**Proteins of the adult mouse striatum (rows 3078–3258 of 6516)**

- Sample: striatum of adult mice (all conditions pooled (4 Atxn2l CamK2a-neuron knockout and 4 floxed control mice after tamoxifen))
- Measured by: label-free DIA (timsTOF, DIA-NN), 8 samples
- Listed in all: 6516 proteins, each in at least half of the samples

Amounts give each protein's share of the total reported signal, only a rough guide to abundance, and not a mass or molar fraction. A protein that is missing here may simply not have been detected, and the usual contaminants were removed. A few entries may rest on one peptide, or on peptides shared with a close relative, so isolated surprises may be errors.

| Rank | Gene | Name | Matched species | Amount (ppm) |
| --- | --- | --- | --- | --- |
| 3078 | RPS6KA1 |  |  | 30 |
| 3079 | KIFAP3 |  |  | 30 |
| 3080 | EIF2B3 |  |  | 30 |
| 3081 | HOPX |  |  | 30 |
| 3082 | ELAC2 |  |  | 30 |
| 3083 | AKT2 |  |  | 30 |
| 3084 | BOD1 |  |  | 30 |
| 3085 | XRN2 |  |  | 30 |
| 3086 | H1-4 |  |  | 30 |
| 3087 | MRPL21 |  |  | 30 |
| 3088 | DGKZ |  |  | 30 |
| 3089 | JPT2 |  |  | 30 |
| 3090 | PTBP1 |  |  | 30 |
| 3091 | MRS2 |  |  | 30 |
| 3092 | POLDIP2 |  |  | 29 |
| 3093 | GALK2 |  |  | 29 |
| 3094 | SYT3 |  |  | 29 |
| 3095 | SH3PXD2A |  |  | 29 |
| 3096 | UAP1 |  |  | 29 |
| 3097 | CLPP |  |  | 29 |
| 3098 | SCYL1 |  |  | 29 |
| 3099 | DGKG |  |  | 29 |
| 3100 | FRMD4A |  |  | 29 |
| 3101 | ANKRD34B |  |  | 29 |
| 3102 | SRP19 |  |  | 29 |
| 3103 | PLCB3 |  |  | 29 |
| 3104 | PTGR3 |  |  | 29 |
| 3105 | SLC25A42 |  |  | 29 |
| 3106 | CACNG3 |  |  | 29 |
| 3107 | CROCC |  |  | 29 |
| 3108 | CRABP1 |  |  | 29 |
| 3109 | OSBPL10 |  |  | 29 |
| 3110 | ACHE |  |  | 29 |
| 3111 | RASSF5 |  |  | 29 |
| 3112 | IFT22 |  |  | 29 |
| 3113 | NUMA1 |  |  | 29 |
| 3114 | TTC9B |  |  | 29 |
| 3115 | ABLIM3 |  |  | 29 |
| 3116 | COMMD9 |  |  | 29 |
| 3117 | NCK2 |  |  | 29 |
| 3118 | GMPPA |  |  | 29 |
| 3119 | GNG10 |  |  | 29 |
| 3120 | MAN2C1 |  |  | 29 |
| 3121 | WIPI2 |  |  | 29 |
| 3122 | LRRC59 |  |  | 29 |
| 3123 | ACSS1 |  |  | 29 |
| 3124 | GNPDA2 |  |  | 29 |
| 3125 | FMN2 |  |  | 29 |
| 3126 | COPG1 |  |  | 29 |
| 3127 | CRBN |  |  | 29 |
| 3128 | APPL2 |  |  | 29 |
| 3129 | MTA2 |  |  | 29 |
| 3130 | EFL1 |  |  | 29 |
| 3131 | BNIP3 |  |  | 29 |
| 3132 | TRIP12 |  |  | 29 |
| 3133 | PNPT1 |  |  | 29 |
| 3134 | PISD |  |  | 29 |
| 3135 | RAB3IP |  |  | 29 |
| 3136 | AMOTL1 |  |  | 29 |
| 3137 | AMER2 |  |  | 29 |
| 3138 | TTC5 |  |  | 29 |
| 3139 | POLR2I |  |  | 29 |
| 3140 | CACNB2 |  |  | 29 |
| 3141 | CSRP2 |  |  | 29 |
| 3142 | SEMA4B |  |  | 29 |
| 3143 | ABCA1 |  |  | 29 |
| 3144 | DGKH |  |  | 29 |
| 3145 | PITPNM2 |  |  | 29 |
| 3146 | ADAM9 |  |  | 29 |
| 3147 | SLC25A20 |  |  | 29 |
| 3148 | TENM4 |  |  | 29 |
| 3149 | ZMYM4 |  |  | 28 |
| 3150 | NUP98 |  |  | 28 |
| 3151 | LPP |  |  | 28 |
| 3152 | RAB2B |  |  | 28 |
| 3153 | LYSMD1 |  |  | 28 |
| 3154 | UBXN1 |  |  | 28 |
| 3155 | WDR91 |  |  | 28 |
| 3156 | DMWD |  |  | 28 |
| 3157 | UBL4A |  |  | 28 |
| 3158 | NID2 |  |  | 28 |
| 3159 | LAMB2 |  |  | 28 |
| 3160 | MPDZ |  |  | 28 |
| 3161 | NID1 |  |  | 28 |
| 3162 | PPP1R14B |  |  | 28 |
| 3163 | HS1BP3 |  |  | 28 |
| 3164 | NUDT5 |  |  | 28 |
| 3165 | CNTN4 |  |  | 28 |
| 3166 | FLAD1 |  |  | 28 |
| 3167 | OXNAD1 |  |  | 28 |
| 3168 | PPP1R8 |  |  | 28 |
| 3169 | MRPL27 |  |  | 28 |
| 3170 | ATRX |  |  | 28 |
| 3171 | FDXR |  |  | 28 |
| 3172 | LYAR |  |  | 28 |
| 3173 | KCTD8 |  |  | 28 |
| 3174 | PDCD10 |  |  | 28 |
| 3175 | STK4 |  |  | 28 |
| 3176 | PTPN9 |  |  | 28 |
| 3177 | MEA1 |  |  | 28 |
| 3178 | DUSP19 |  |  | 28 |
| 3179 | LSM1 |  |  | 28 |
| 3180 | HYPK |  |  | 28 |
| 3181 | BRINP1 |  |  | 28 |
| 3182 | SMCR8 |  |  | 28 |
| 3183 | CADPS2 |  |  | 28 |
| 3184 | GIPC2 |  |  | 28 |
| 3185 | SERPINE2 |  |  | 28 |
| 3186 | RPS6KA3 |  |  | 28 |
| 3187 | PDXP |  |  | 28 |
| 3188 | SYT17 |  |  | 28 |
| 3189 | HECTD3 |  |  | 28 |
| 3190 | SMARCD1 |  |  | 28 |
| 3191 | NQO2 |  |  | 28 |
| 3192 | ATP1B3 |  |  | 28 |
| 3193 | ANKRD28 |  |  | 28 |
| 3194 | SH2B1 |  |  | 28 |
| 3195 | EIF2B1 |  |  | 28 |
| 3196 | ARHGEF11 |  |  | 27 |
| 3197 | SMARCA5 |  |  | 27 |
| 3198 | ZC3H15 |  |  | 27 |
| 3199 | ITFG1 |  |  | 27 |
| 3200 | SDK2 |  |  | 27 |
| 3201 | FAM171B | Protein FAM171B isoform X2 | Erinaceus europaeus | 27 |
| 3202 | ZNF385A | Zinc finger protein 385A | Capra hircus | 27 |
| 3203 | LUZP1 |  |  | 27 |
| 3204 | HSDL1 |  |  | 27 |
| 3205 | LRRC40 |  |  | 27 |
| 3206 | GPX3 |  |  | 27 |
| 3207 | RALY |  |  | 27 |
| 3208 | CRTC1 |  |  | 27 |
| 3209 | SDHAF2 |  |  | 27 |
| 3210 | PCDH7 |  |  | 27 |
| 3211 | STK32C |  |  | 27 |
| 3212 | KSR2 |  |  | 27 |
| 3213 | U2SURP |  |  | 27 |
| 3214 | FAM81A |  |  | 27 |
| 3215 | GPT |  |  | 27 |
| 3216 | PDXDC1 |  |  | 27 |
| 3217 | RUNDC3B |  |  | 27 |
| 3218 | SLC25A16 |  |  | 27 |
| 3219 | PDE4A |  |  | 27 |
| 3220 | RALGAPB |  |  | 27 |
| 3221 | SEC11C |  |  | 27 |
| 3222 | TBC1D15 |  |  | 27 |
| 3223 | RUFY2 |  |  | 27 |
| 3224 | WWOX |  |  | 27 |
| 3225 | EVI5L |  |  | 27 |
| 3226 | STK25 |  |  | 27 |
| 3227 | TUBGCP2 |  |  | 27 |
| 3228 | NDUFAF8 |  |  | 27 |
| 3229 | DNAJC3 |  |  | 27 |
| 3230 | IVNS1ABP |  |  | 27 |
| 3231 | RRAGC |  |  | 27 |
| 3232 | SAFB2 |  |  | 27 |
| 3233 | SH3BP5L |  |  | 27 |
| 3234 | TOMM7 |  |  | 27 |
| 3235 | SYT13 |  |  | 27 |
| 3236 | CSNK1E |  |  | 27 |
| 3237 | PPIP5K2 |  |  | 27 |
| 3238 | UTRN |  |  | 27 |
| 3239 | MRPL20 |  |  | 27 |
| 3240 | CIAO1 |  |  | 26 |
| 3241 | RMND5A |  |  | 26 |
| 3242 | HEBP1 |  |  | 26 |
| 3243 | BLTP2 |  |  | 26 |
| 3244 | UBXN7 |  |  | 26 |
| 3245 | ARHGAP39 |  |  | 26 |
| 3246 | NOP10 |  |  | 26 |
| 3247 | RPL38 |  |  | 26 |
| 3248 | HTRA2 |  |  | 26 |
| 3249 | RIPOR1 |  |  | 26 |
| 3250 | MTFP1 |  |  | 26 |
| 3251 | RABIF |  |  | 26 |
| 3252 | ARHGAP26 |  |  | 26 |
| 3253 | AIF1 |  |  | 26 |
| 3254 | NUP214 |  |  | 26 |
| 3255 | HNRNPH2 |  |  | 26 |
| 3256 | ABHD4 |  |  | 26 |
| 3257 | ENY2 |  |  | 26 |
| 3258 | PDLIM1 |  |  | 26 |